== Homo sapiens TBC1 domain family member 22A (TBC1D22A) ==

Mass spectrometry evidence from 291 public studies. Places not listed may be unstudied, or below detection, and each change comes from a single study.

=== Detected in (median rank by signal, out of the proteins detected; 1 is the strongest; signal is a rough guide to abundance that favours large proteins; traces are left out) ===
- hCMEC/D3 cells | #460 of 3200 (1 study)
- Hs 578T cells | #1600 of 5500 (1 study)
- saliva | #710 of 1000 (1 study)
- Caco-2 cells | #1800 of 5500 (2 studies, 810 to 2900)
- bronchial epithelial cells (Homo sapiens with Severe acute respiratory syndrome-related coronavirus) | #1900 of 5400 (1 study)
- bronchial epithelial cells | #1900 of 5500 (1 study)
- SNU-423 cells | #2100 of 6600 (1 study)
- bronchial epithelial cells (Homo sapiens with Severe acute respiratory syndrome coronavirus 2) | #1900 of 5400 (1 study)
- blood outgrowth endothelial cells | #2500 of 8300 (1 study)
- Hep3B2.1-7 cells | #2200 of 6600 (1 study)
- lung endothelial cells | #2600 of 8500 (1 study)
- cardiac endothelial cells | #2600 of 8400 (1 study)
- aortic endothelial cells | #2600 of 8600 (1 study)
- liver endothelial cells | #2600 of 8400 (1 study)
- SK-OV-3 cells | #1600 of 2900 (1 study)
- kidney endothelial cells | #2800 of 8500 (1 study)
- brain endothelial cells | #2800 of 8500 (1 study)
- synovial membrane | #2500 of 7000 (1 study)
- jejunal enteroids | #2500 of 6700 (1 study)
- monocyte-derived macrophages | #2300 of 5700 (4 studies, 2000 to 2700)
- peripheral blood mononuclear cells | #2400 of 6100 (4 studies, 2100 to 2800)
- SK-MEL-28 cells | #3300 of 11000 (1 study)
- BT-549 cells | #2200 of 4800 (1 study)
- prostate cancer organoids | #2700 of 7100 (1 study)
- chronic lymphocytic leukemia cells | #2100 of 3800 (3 studies, 1400 to 2100)
- colon goblet cells | #2800 of 6800 (1 study)
- mesangial cells | #2800 of 6800 (1 study)
- jejunal enterocytes | #2700 of 6200 (1 study)
- platelets | #2000 of 3300 (2 studies, 1900 to 2100)
- granulosa cells | #2600 of 5700 (1 study)
- giant cell tumor of bone cells | #2900 of 7000 (1 study)
- iPSC-derived microglia | #2800 of 6700 (2 studies, 2300 to 3400)
- endothelial colony forming cells | #3200 of 8300 (1 study)
- A-498 cells | #3000 of 7400 (1 study)
- exocrine pancreas | #2900 of 6700 (1 study)
- SNU-C5 cells (Homo sapiens with Escherichia coli) | #3400 of 9100 (1 study)
- bone marrow mesenchymal stem cells | #3000 of 7100 (1 study)
- placenta barrier model | #3000 of 7000 (1 study)
- JHOC-5 cells | #3000 of 6900 (2 studies, 2800 to 3200)
- kidney | #2900 of 6400 (1 study)
- LS180 cells | #3800 of 11000 (1 study)
- intestinal organoid monolayers (Homo sapiens with microbial community) | #2900 of 6300 (1 study)
- U2OS cells | #3200 of 7600 (5 studies, 2300 to 4300)
- SNU-C5 cells | #3300 of 8000 (1 study)
- osteoblasts | #3100 of 7100 (1 study)
- T47D cells | #2500 of 4800 (1 study)
- 1BR3-hTERT cells | #3200 of 7400 (1 study)
- UPMM2 cells | #2000 of 3000 (1 study)
- skeletal muscle fibers | #2100 of 3200 (1 study)
- H441 cells | #3300 of 7700 (2 studies)
- THP-1 cells | #3000 of 6300 (2 studies, 1900 to 4200)
- pancreatic islets | #3200 of 6900 (1 study)
- 1321N1 cells | #4000 of 11000 (1 study)
- neutrophils | #2500 of 3900 (2 studies, 1900 to 3000)
- SNU-387 cells | #3100 of 6300 (2 studies, 2200 to 4100)
- HT-29 cells | #3800 of 9400 (2 studies, 3800 to 3900)
- blood neutrophils | #2500 of 4000 (4 studies, 1300 to 3300)
- prostate cancer cells | #3900 of 9600 (1 study)
- articular chondrocytes | #3400 of 7200 (1 study)
- ARPE-19 cells | #3600 of 8300 (1 study)
- temporal cortex | #2800 of 4800 (2 studies, 1800 to 3700)
- T cells | #2700 of 4400 (1 study)
- MDA-MB-468 cells | #4200 of 11000 (1 study)
- memory T cells | #3000 of 5500 (1 study)
- skin organoid epidermis | #3400 of 7100 (1 study)
- HL-60 cells | #3100 of 5900 (1 study)
- transplanted colon organoids | #3300 of 6700 (1 study)
- naive T cells | #3000 of 5400 (1 study)
- BT-474 cells | #3200 of 6100 (3 studies, 2100 to 4600)
- CD8+ CAR-T cells | #3300 of 6400 (1 study)
- rectal cancer | #2600 of 4000 (1 study)
- lung | #4000 of 9800 (2 studies, 3900 to 4200)
- nasal epithelium ALI culture | #2700 of 4300 (1 study)
- MEL202 R625G-DEG cells | #3700 of 7900 (1 study)
- nasal epithelium ALI culture (Homo sapiens with Severe acute respiratory syndrome coronavirus 2) | #2700 of 4300 (1 study)
- melanoma | #3600 of 7400 (2 studies, 3200 to 3900)
- H460 cells | #3400 of 6500 (1 study)
- osteosarcoma cells | #3500 of 7100 (1 study)
- Calu-3 cells (Homo sapiens with Severe acute respiratory syndrome coronavirus 2) | #3600 of 7500 (2 studies, 3500 to 3800)
- monocytes | #2600 of 3900 (1 study)
- HUVEC | #3900 of 8500 (3 studies, 2700 to 4200)
- MM.1S cells | #3500 of 6800 (5 studies, 2700 to 4400)
- RS4;11 cells | #3200 of 5800 (1 study)
- 451Lu cells | #2700 of 4000 (1 study)
- OCI-Ly1 cells | #3800 of 7900 (1 study)
- OPM-2 cells | #3900 of 8100 (1 study)
- ME-1 cells | #3300 of 5800 (1 study)
- mesenchymal stem cells | #3700 of 7500 (1 study)
- 2-cell embryo | #3400 of 6100 (1 study)
- IMR-90 cells | #3700 of 7500 (1 study)
- MV4-11 cells | #3600 of 7000 (4 studies, 2900 to 4400)
- TEX cells | #3600 of 6800 (1 study)
- esophagus | #3400 of 5900 (2 studies, 3000 to 3700)
- jejunal mucosa | #3500 of 6400 (1 study)
- iPSC-derived macrophages | #3700 of 7200 (2 studies, 2700 to 4800)
- intermediate monocytes | #2800 of 4100 (1 study)
- A431 cells | #4000 of 8000 (2 studies, 3700 to 4200)
- microglia | #3800 of 7200 (1 study)
- COR-L24 cells | #4100 of 8500 (1 study)
- skin | #2900 of 4300 (2 studies, 2200 to 3600)
- Ramos cells | #3600 of 6700 (2 studies, 3600 to 3700)
- organotypic epidermis | #3700 of 6700 (1 study)
- HaCaT cells | #4200 of 9000 (2 studies, 4100 to 4400)
- iPSC-derived myoblasts | #3400 of 5700 (1 study)
- lymphoma cell lines | #4300 of 9100 (1 study)
- liver | #3400 of 5800 (2 studies, 2700 to 4100)
- Kasumi-1 cells | #3200 of 5000 (2 studies, 2900 to 3500)
- lentoid bodies | #4200 of 8700 (1 study)
- OCI-AML5 cells | #3500 of 5900 (1 study)
- dermal fibroblasts | #3400 of 5700 (3 studies)
- Jurkat cells | #4000 of 7500 (8 studies, middle half 3700 to 4700)
- cultured adipocytes | #3500 of 6000 (1 study)
- glioblastoma | #4200 of 8300 (2 studies, 2900 to 5500)
- iPSC-derived neuronal cells | #4000 of 7600 (1 study)
- breast tumor | #3200 of 4900 (1 study)
- SK-N-BE(2) cells | #4000 of 7600 (1 study)
- trophectoderm-like cells | #4300 of 8600 (1 study)
- pelvis bone marrow | #3400 of 5500 (1 study)
- cancer-associated fibroblasts | #3800 of 6700 (2 studies, 3300 to 4300)
- OCI-AML2 cells | #3600 of 6100 (1 study)
- LP-1 cells | #4200 of 8100 (1 study)
- kidney tubular epithelial cells | #4500 of 9200 (1 study)
- HCT116 cells | #4000 of 7400 (7 studies, 3100 to 5100)
- pelvis | #3500 of 5400 (1 study)
- VL-17A cells | #3700 of 6100 (1 study)
- SW620 cells | #4000 of 7300 (2 studies, 3800 to 4300)
- SW480 cells | #4300 of 8200 (4 studies, 4000 to 4600)
- KM12C cells | #3900 of 6800 (1 study)
- PL-21 cells | #3600 of 5700 (1 study)
- EOL-1 cells | #3600 of 5900 (1 study)
- THP-1 macrophages (Homo sapiens with Vaccinia virus) | #4100 of 7200 (1 study)
- NB1 cells | #4400 of 8300 (2 studies, 3700 to 5100)
- MOLM-13 cells | #4200 of 7600 (2 studies, 3500 to 4800)
- cholangiocytes | #4100 of 7500 (1 study)
- ML-2 cells | #3700 of 5800 (1 study)
- MCF-7 cells | #4300 of 8100 (6 studies, 1900 to 5500)
- THP-1 macrophages | #4100 of 7100 (1 study)
- A549 cells | #4300 of 8000 (9 studies, middle half 3900 to 4800)
- induced hepatocytes | #3700 of 5900 (1 study)
- MDA-MB-231 cells | #4700 of 9300 (5 studies, 2000 to 5400)
- tonsil | #3400 of 5000 (1 study)
- lung tumor | #3700 of 5700 (2 studies, 3100 to 4200)
- NALM-6 cells | #4400 of 8100 (1 study)
- KG-1a cells | #3800 of 6000 (1 study)
- Huh7 cells | #4600 of 9000 (4 studies, 3400 to 6100)
- HCCLM3 cells | #3700 of 5800 (1 study)
- colon organoids | #4200 of 7500 (1 study)
- K029A cells | #3900 of 6300 (1 study)
- iPSC-derived midbrain progenitor cells | #4000 of 6700 (1 study)
- SD-1 cells | #3700 of 5700 (1 study)
- HEK293T cells | #4300 of 7700 (10 studies, middle half 3700 to 4900)
- pancreas | #3900 of 6200 (1 study)
- iPSC-derived dopaminergic neurons | #4600 of 8800 (1 study)
- HFFF-TERT fibroblasts (Homo sapiens with Vaccinia virus) | #3800 of 5800 (1 study)
- SH-SY5Y cells | #4700 of 8900 (6 studies, 2600 to 5400)
- KG-1 cells | #3900 of 6000 (1 study)
- PANC-1 cells | #4400 of 7800 (3 studies, 3600 to 5100)
- BJ-5ta cells | #4000 of 6400 (1 study)
- KM12SM cells | #4100 of 6700 (1 study)
- gingival fibroblasts (Homo sapiens with Human alphaherpesvirus 1) | #3600 of 5200 (1 study)
- LNCaP cells | #4300 of 7400 (2 studies, 4100 to 4500)
- colorectal tumor | #5000 of 10000 (1 study)
- dermal microvascular endothelial cells | #4100 of 6700 (2 studies, 3900 to 4300)
- HPAC cells | #3900 of 6100 (1 study)
- QBI-293 cells | #4200 of 7000 (1 study)
- NCI-H660 cells | #4900 of 9500 (1 study)
- bone marrow mesenchymal stromal cells | #3900 of 5800 (1 study)
- liver sinusoidal endothelial cells | #4200 of 6800 (1 study)
- PLB-985 cells | #3900 of 5900 (1 study)
- HepG2 cells | #4600 of 8000 (10 studies, middle half 4300 to 5000)
- GAMG cells | #4400 of 7400 (1 study)
- OCI-AML3 cells | #4000 of 6000 (1 study)
- HT-1080 cells | #4800 of 8500 (2 studies, 4400 to 5200)
- SKM-1 cells | #4000 of 6000 (1 study)
- DU145 cells | #4000 of 6000 (1 study)
- soleus muscle | #3900 of 5800 (1 study)
- HFFF-TERT fibroblasts | #3900 of 5700 (1 study)
- SEM cells | #4700 of 8100 (1 study)
- ovarian tumor | #4900 of 8900 (1 study)
- PC-3 cells | #4500 of 7500 (5 studies, 3600 to 5200)
- iPSC-derived endothelial cells | #4300 of 6700 (1 study)
- MCF7 and T47D cells | #4500 of 7400 (1 study)
- SET-2 cells | #4000 of 5900 (1 study)
- A375 cells | #4700 of 8000 (4 studies, 3400 to 4800)
- tumor | #4100 of 6200 (1 study)
- embryoid bodies | #5200 of 9500 (1 study)
- LX-2 cells | #4600 of 7300 (2 studies, 4200 to 5000)
- induced neurons | #4700 of 7600 (3 studies, 3100 to 5200)
- patient-derived tumoroids | #4400 of 6600 (1 study)
- HMy2.C1R cells | #4700 of 7700 (1 study)
- Merkel cell carcinoma xenograft tumor (Homo sapiens with Mus musculus) | #5500 of 11000 (1 study)
- medulloblastoma | #4900 of 8200 (1 study)
- LS1034 cells | #4800 of 7900 (1 study)
- 22Rv1 cells | #4600 of 7300 (1 study)
- K562 cells | #4800 of 7900 (2 studies)
- medulloblastoma tumor | #4900 of 8300 (1 study)
- kidney cortex | #4300 of 6200 (1 study)
- induced pluripotent stem cells | #4800 of 8000 (9 studies, middle half 3800 to 5000)
- SW1463 cells | #5000 of 8600 (1 study)
- MEG-01 cells | #4700 of 7300 (2 studies, 4400 to 4900)
- A673 cells | #4300 of 6300 (1 study)
- HMC3 cells | #4900 of 8100 (2 studies, 4900 to 5000)
- SW1990 cells | #4600 of 7000 (1 study)
- HEK293 Flp-In cells | #5100 of 8400 (1 study)
- HEK293 cells | #5100 of 8700 (5 studies, 4300 to 5700)
- KBM-7 cells | #4800 of 7500 (1 study)
- RCC4 cells | #4400 of 6300 (1 study)
- Huh7 cells (Homo sapiens with MERS coronavirus) | #4600 of 6900 (1 study)
- U-87 MG cells | #5000 of 7900 (2 studies, 4400 to 5500)
- leukemic stem/progenitor cells | #5000 of 7800 (1 study)
- Ewing sarcoma cells | #4800 of 7300 (1 study)
- NCI-H1975 cells | #5000 of 7900 (1 study)
- mammary xenograft tumor (Homo sapiens with Mus musculus) | #5100 of 8100 (1 study)
- iPSC-derived astrocytes (Homo sapiens with JC polyomavirus) | #4900 of 7600 (1 study)
- breast | #4800 of 7300 (1 study)
- D283 Med cells | #5500 of 9600 (1 study)
- cultured cancer cells | #5200 of 8300 (1 study)
- iPSC-derived cardiomyocytes | #5900 of 11000 (1 study)
- OECM-1 cells | #4600 of 6700 (1 study)
- kidney tubulointerstitium | #4700 of 6800 (1 study)
- mobilized peripheral blood CD34+ cells | #5200 of 8300 (1 study)
- liver metastasis | #4800 of 7000 (1 study)
- glioma stem cells | #5300 of 8500 (2 studies, 4000 to 6600)
- hESC-derived organoids | #4900 of 7200 (1 study)
- SK-MEL-147 cells | #5200 of 8000 (1 study)
- NCI-H2030 cells | #5300 of 7900 (1 study)
- PSN1 cells | #5600 of 8900 (1 study)
- Flp-In 293 cells | #5200 of 7700 (1 study)
- H1299 cells | #5200 of 7500 (2 studies, 5000 to 5300)
- LM2 cells | #5100 of 7400 (1 study)
- RKO cells | #5200 of 7400 (1 study)
- head and neck squamous cell carcinoma tumor | #5800 of 9200 (1 study)
- iPSC-derived neurons | #5500 of 8200 (2 studies, 5300 to 5700)
- MIA PaCa-2 cells | #5800 of 8600 (1 study)
- T-REx-293 cells | #6200 of 8900 (1 study)

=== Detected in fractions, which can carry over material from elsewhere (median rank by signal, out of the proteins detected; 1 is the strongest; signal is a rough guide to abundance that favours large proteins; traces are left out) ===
- MDA-MB-231 cells, nucleus | #1200 of 4600 (1 study)

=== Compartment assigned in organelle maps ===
- cytosol | HEK293 cells, SGBS adipocytes, SGBS preadipocytes, iNeurons

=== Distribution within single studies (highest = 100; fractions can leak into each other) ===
- COR-L24 cells 100, TT cells 18, SU.86.86 cells 5, KYSE-270 cells 4
- Hep3B cells 100, SNU-387 cells 72, PLC/PRF/5 cells 70, HepG2 cells 65, down to SNU-182 cells 27
- MOLM-16 cells 100, NOMO-1 cells 96, K562 cells 44

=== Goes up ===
- dexamethasone (1 µM, 48 h) vs untreated, in human A549 lung adenocarcinoma cells: 2.9× (n=4)
- nsp15 H235A EndoU mutant vs wild-type SARS-CoV-2 (72 h), in human stem cell-derived lung alveolar type II epithelial cells: quantified only in H235A 72h (n=3)
- nsp15 K290A EndoU mutant vs wild-type SARS-CoV-2 (72 h), in human stem cell-derived lung alveolar type II epithelial cells: quantified only in K290A 72h (n=3)
- triple-negative breast tumor vs matched adjacent non-tumor tissue, in surgically resected breast tissue from patients with triple-negative breast cancer: 1.5× (n=9)
- differentiated cells vs stem cells, in differentiated epithelial cells of human colon organoids grown in vitro vs stem cells of human colon organoids grown in vitro: 1.6× (n=3)
- TGFB1 (10 ng/mL, 48 h) vs untreated, in human HCCLM3 hepatocellular carcinoma cells: 1.5× (n=3)
- induced hepatocytes vs iPSCs, both control, in induced hepatocytes differentiated from human iPSCs in culture vs human induced pluripotent stem cells: 2× (n=5)
- iPSC-derived endothelial cells (day 21) vs undifferentiated iPSCs, in human iPSC-derived endothelial cells vs human induced pluripotent stem cells: 3× (n=3)
- differentiation day 4 (96 h) vs proliferating myoblasts (day -1), in immortalized human KM155C25 skeletal muscle satellite cells: 1.4× (n=3)
- hepatocellular carcinoma tumor vs adjacent non-tumor tissue, in liver tissue from patients with hepatocellular carcinoma: 1.9× (n=124)
- PC3 prostate cancer cells vs benign RWPE-1 cells, both in MEM, in human PC3 prostate cancer cells vs human RWPE-1 benign prostate epithelial cells: 1.7× (n=3)

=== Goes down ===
- CR-1-31-B (10 nM, 36 h) vs DMSO, in human A375 melanoma cells: 1.5× (n=4)
- EBV infection (2 days) vs uninfected, in primary B cells isolated from human peripheral blood and cultured: 1.3× (n=3)
- EBV infection (4 days) vs uninfected, in primary B cells isolated from human peripheral blood and cultured: 1.5× (n=3)
- EBV infection (7 days) vs uninfected, in primary B cells isolated from human peripheral blood and cultured: 1.4× (n=3)
- EBV infection (14 days) vs uninfected, in primary B cells isolated from human peripheral blood and cultured: 1.4× (n=3)
- EBV infection (28 days) vs uninfected, in primary B cells isolated from human peripheral blood and cultured: 1.5× (n=3)
- cortical organoids (IDMA medium) vs undifferentiated iPSCs, in 10-week cortical organoids differentiated from human induced pluripotent stem cells vs human induced pluripotent stem cells (UCLiOO017-A-1 line): 1.7× (n=3)
- narciclasine (24 h) vs DMSO, in human HMC3 microglial cells: 1.6× (n=3)
- Torin2 (24 h) vs DMSO, in human HMC3 microglial cells: 1.6× (n=3)
- day 14 of neuronal induction vs undifferentiated iPSCs, in human iPSC-derived cells carrying doxycycline-inducible NGN2, cultured feeder-free: 1.9× (n=3)
- iPSC 201B7 vs parental dermal fibroblasts, in human induced pluripotent stem cells 201B7 vs human dermal fibroblasts HDF1388 in culture: 1.9× (n=3)
- day 60 vs day 5 of maturation, cTnC D65A mutant, in human iPSC-derived cardiomyocytes: quantified only in D65A day 5 (n=3)
- day 7 of neuronal differentiation vs undifferentiated iPSCs, in human KOLF2.1J iPSCs differentiated into neurons in culture: 2.2× (n=5)
- day 10 of neuronal differentiation vs undifferentiated iPSCs, in human KOLF2.1J iPSCs differentiated into neurons in culture: 1.7× (n=5)
- day 14 of neuronal differentiation vs undifferentiated iPSCs, in human KOLF2.1J iPSCs differentiated into neurons in culture: 1.5× (n=5)
- day 28 of neuronal differentiation vs undifferentiated iPSCs, in human KOLF2.1J iPSCs differentiated into neurons in culture: 1.9× (n=5)
- day 7 of differentiation vs day 0 iPSCs, in human Ff-I01 iPSCs differentiated into hepatocyte-like cells in 2D culture: 1.5× (n=3)
- chronic BRAF-inhibitor resistant vs parental, both DMSO-treated, in human K029A melanoma cells: 1.4× (n=3)
- stimulation (anti-CD3/CD28, IL-12, IL-18, 18 h) vs IL-2 only, in IL-2 expanded human MAIT cells isolated from blood and cultured: 1.6× (n=4)
- day 18 vs day 0 of neuronal induction, 3D culture, in human ReNcell neural stem cells differentiated into neurons: 1.4× (n=2)
- Semliki Forest virus infection vs mock, in human THP-1 cells: 1.5× (n=4)

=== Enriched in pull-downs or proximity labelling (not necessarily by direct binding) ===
- Rab27a-APEX2 pull-down vs NES-APEX2 pull-down, in streptavidin pull-downs of biotinylated proteins from human umbilical vein endothelial cells (HUVEC): 2.8× (n=3)
- Rab3b-APEX2 pull-down vs NES-APEX2 pull-down, in streptavidin pull-downs of biotinylated proteins from human umbilical vein endothelial cells (HUVEC): 3.2× (n=3)

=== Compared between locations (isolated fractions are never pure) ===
- nucleus vs cytosol, resting cells, in Homo sapiens CD4+ T cells: 3.6× lower (n=3)
- membrane/organelle fraction vs cytosol, resting cells, in Homo sapiens CD4+ T cells: 3.1× lower (n=3)
- HLE cells vs PH5CH hepatocytes, in Homo sapiens: 1.6× lower (n=3)
- skull vs pelvis, in Homo sapiens: 1.6× lower (n=15)

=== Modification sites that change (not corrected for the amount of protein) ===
- S132 phosphorylation (Q8WUA7): CT45 siRNA vs control siRNA, carboplatin, in human 59M ovarian cancer cells: 1.8× lower (n=4)
- S132 phosphorylation (Q8WUA7): kinase-dead DYRK1A(K188R)-SFB vs wild-type DYRK1A-SFB overexpression, in human RPE-1 retinal pigment epithelial cells: 1.6× higher (n=4)
- S145 phosphorylation (Q8WUA7): 10% serum (10 min) vs untreated, in human cardiac myocytes (HCM) in culture: 2.3× higher (n=4)
- S150 phosphorylation (Q8WUA7): 2 µM rosiglitazone vs solvent control, in differentiated human SGBS adipocytes at day 12: 2.3× higher (n=4)
- S167 phosphorylation (Q8WUA7): 10% serum (10 min) vs untreated, in human cardiac myocytes (HCM) in culture: 1.6× higher (n=4)
- S167 phosphorylation (Q8WUA7): 10% serum (10 min) vs untreated, in human HaCaT cells: 2.1× higher (n=4)
- S167 phosphorylation (Q8WUA7): Salmonella infection (30 min) vs uninfected, in human HCT116 cells: 2.6× higher (n=3)
- S167 phosphorylation (Q8WUA7): Salmonella infection (2 h) vs uninfected, in human HCT116 cells: 1.6× higher (n=3)
- S167 phosphorylation (Q8WUA7): Salmonella infection for 2 h vs 30 min, in human HCT116 cells: 1.6× lower (n=3)
- S167 phosphorylation (Q8WUA7): 10% serum (10 min) vs untreated, in human ML-1 cells: 1.7× higher (n=4)
- S167 phosphorylation (Q8WUA7): 2 µM rosiglitazone vs solvent control, in differentiated human SGBS adipocytes at day 12: 1.9× higher (n=4)
- S167 phosphorylation (Q8WUA7): LB-100 (4 µM, 12 h) vs untreated, in human SW-480 colorectal adenocarcinoma cells: 2.1× higher (n=4)
- S167 phosphorylation (Q8WUA7): hypoxia and glucose deprivation vs normoxia and glucose-replete, in human T24 bladder cancer cells: 3.9× higher (n=3)
- T51 phosphorylation (Q8WUA7): bFGF (50 ng/ml, 5 min) vs PBS, both with Prostetin pretreatment, in human D425 medulloblastoma cells: 1.4× higher (n=3)